Title: GOLGB1 (Golgin B1) in Bos taurus

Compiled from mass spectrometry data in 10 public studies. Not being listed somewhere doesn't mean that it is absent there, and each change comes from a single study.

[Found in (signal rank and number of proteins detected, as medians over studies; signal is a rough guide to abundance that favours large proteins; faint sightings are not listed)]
  testis | no. 190 of 4400 (1 study)
  arcuate nucleus | no. 200 of 4300 (1 study)
  blastocyst | no. 210 of 2000 (1 study)
  4-6 cell embryo | no. 310 of 1600 (1 study)
  anterior pituitary | no. 580 of 3800 (1 study)
  kidney | no. 790 of 5200 (1 study)
  granulosa cells | no. 830 of 4100 (1 study)
  8-12 cell embryo | no. 550 of 1600 (1 study)
  embryo | no. 580 of 1700 (1 study)
  MDBK cells | no. 1300 of 3100 (1 study)
  MDBK cells (Bos taurus with Caprine alphaherpesvirus 1) | no. 1300 of 3100 (1 study)
  submandibular gland | no. 1500 of 3100 (1 study)
  myoblasts | no. 3000 of 4800 (1 study)

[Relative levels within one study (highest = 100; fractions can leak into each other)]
  blastocyst 100, 4-6 cell embryo 54, 8-12 cell embryo 30

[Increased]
  conventional differentiation medium vs undifferentiated myoblasts in myoblast medium [primary bovine myoblast lines derived from skeletal muscle and expanded in culture]: 1.4× (n=2)